**Uba2 (SUMO-activating enzyme subunit 2) in Rattus norvegicus**

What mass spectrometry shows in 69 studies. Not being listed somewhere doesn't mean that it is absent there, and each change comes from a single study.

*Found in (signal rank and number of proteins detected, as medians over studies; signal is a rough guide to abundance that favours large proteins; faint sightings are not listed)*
- spermatocytes  no. 260 of 4300 (1 study)
- spermatids  no. 290 of 4200 (1 study)
- Sertoli cells  no. 420 of 4400 (1 study)
- neurointermediate lobe of pituitary  no. 590 of 7400 (2 studies, 510 to 660)
- INS-1 cells  no. 490 of 5000 (1 study)
- heart primordium  no. 680 of 7200 (1 study)
- oligodendrocyte precursor cells  no. 470 of 3400 (1 study)
- RCS cells  no. 480 of 3400 (1 study)
- thymus  no. 560 of 3800 (1 study)
- INS-1E cells  no. 760 of 6300 (2 studies, 720 to 800)
- astrocytes  no. 600 of 3700 (1 study)
- ovary  no. 510 of 2400 (1 study)
- PC12 cells  no. 650 of 3700 (2 studies, 480 to 820)
- cultured neuronal cells  no. 870 of 6300 (1 study)
- NR8383 cells  no. 870 of 6000 (1 study)
- primitive heart tube  no. 980 of 7100 (1 study)
- atrial cardiomyocytes  no. 860 of 4400 (1 study)
- frontal cortex  no. 1100 of 5800 (2 studies, 790 to 1300)
- cortical neurons  no. 900 of 3300 (2 studies, 850 to 960)
- cardiomyocyte-neuron co-culture  no. 780 of 2500 (1 study)
- testis  no. 1100 of 4400 (2 studies, 1000 to 1100)
- medial prefrontal cortex  no. 1200 of 4500 (1 study)
- lung  no. 1600 of 7600 (2 studies, 1400 to 1700)
- R28 cells  no. 1200 of 4200 (1 study)
- cerebellum molecular layer  no. 1400 of 5100 (1 study)
- nucleus accumbens  no. 1500 of 5900 (2 studies, 1100 to 1900)
- submandibular gland  no. 1400 of 4700 (1 study)
- bone marrow mesenchymal stromal cells  no. 1800 of 7300 (1 study)
- medial amygdala  no. 1500 of 4500 (1 study)
- primary hepatocytes  no. 1100 of 2200 (1 study)
- glomerulus  no. 1900 of 6200 (1 study)
- hippocampus  no. 1600 of 4600 (8 studies, middle half 1300 to 2300)
- cardiomyocytes  no. 1500 of 4000 (3 studies, 780 to 1900)
- cerebellar white matter  no. 1800 of 4900 (1 study)
- heart left ventricle  no. 1500 of 3400 (3 studies, 1500 to 2400)
- kidney  no. 2200 of 7300 (3 studies, 1300 to 2500)
- brain  no. 1600 of 3300 (5 studies, 1400 to 2300)
- left atrium  no. 2000 of 5600 (1 study)
- right atrium  no. 2100 of 5700 (1 study)
- cardiac fibroblasts  no. 1500 of 2800 (1 study)
- neocortex  no. 1700 of 3300 (1 study)
- prostate  no. 1800 of 3900 (1 study)
- trigeminal ganglion  no. 2100 of 4800 (1 study)
- left ventricle  no. 2200 of 5400 (1 study)
- kidney tubules  no. 2500 of 5900 (1 study)
- skeletal muscle  no. 2000 of 3400 (1 study)
- right ventricle  no. 2500 of 5300 (1 study)
- liver  no. 2200 of 3900 (6 studies, 1300 to 2400)
- cerebral cortex  no. 2300 of 3900 (1 study)
- heart  no. 2600 of 4600 (5 studies, 790 to 2800)
- spinal cord  no. 3800 of 6700 (2 studies, 3400 to 4100)

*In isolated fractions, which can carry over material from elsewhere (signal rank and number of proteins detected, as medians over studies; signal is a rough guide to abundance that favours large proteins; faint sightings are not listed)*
- INS-1E cells, cytoplasm  no. 430 of 6800 (1 study)
- cultured neuronal cells, culture medium  no. 560 of 2900 (1 study)
- frontal cortex, synaptosomes  no. 1300 of 6700 (1 study)
- L6 myoblasts, membranes  no. 1400 of 6200 (1 study)

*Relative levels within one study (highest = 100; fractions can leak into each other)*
- testis 100, lung 49, skeletal muscle 39, kidney 36
- fractions of INS-1E cells: cytoplasm 100, whole 42, nucleus 2, membranes 1

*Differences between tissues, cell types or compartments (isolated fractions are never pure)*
- defect callus with scaffold vs contralateral bone, diabetic rats, 21 days, in femoral bone tissue of rats: 1.4-fold lower (n=4)
- cytoplasm vs total lysate, in Rattus norvegicus INS-1E cells: 1.9-fold higher (n=3)
- membrane fraction vs total lysate, in Rattus norvegicus INS-1E cells: 34-fold lower (n=3)
- nucleus vs total lysate, in Rattus norvegicus INS-1E cells: 29-fold lower (n=3)
- testis vs kidney, in Rattus norvegicus: 2.9-fold higher (n=4)
- testis vs liver, in Rattus norvegicus: 2.7-fold higher (n=3)